Title: Citrobacter rodentium fkpA Peptidyl-prolyl cis-trans isomerase

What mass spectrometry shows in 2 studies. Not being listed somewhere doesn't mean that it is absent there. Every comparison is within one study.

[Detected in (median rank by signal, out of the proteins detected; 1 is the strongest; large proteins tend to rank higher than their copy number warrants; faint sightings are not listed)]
  colon epithelium (Mus musculus with Citrobacter rodentium); rank 2500 of 6300 (1 study)

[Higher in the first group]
  EpCAM+ colonic epithelial cells sorted from distal colon of C57BL/6 mice | wild-type C. rodentium-attached cells (6 dpi) vs uninfected | 25-fold (n=3)
  EpCAM+ colonic epithelial cells sorted from distal colon of C57BL/6 mice | CRM12 C. rodentium-attached cells (6 dpi) vs uninfected | 7.8-fold (n=3)
  EpCAM+ colonic epithelial cells sorted from distal colon of C57BL/6 mice | C. rodentium-attached vs non-attached cells, wild-type infection at 6 dpi | 11-fold (n=3)
  EpCAM+ colonic epithelial cells sorted from distal colon of C57BL/6 mice | C. rodentium-attached vs non-attached cells, CRM12 infection at 6 dpi | 4.2-fold (n=3)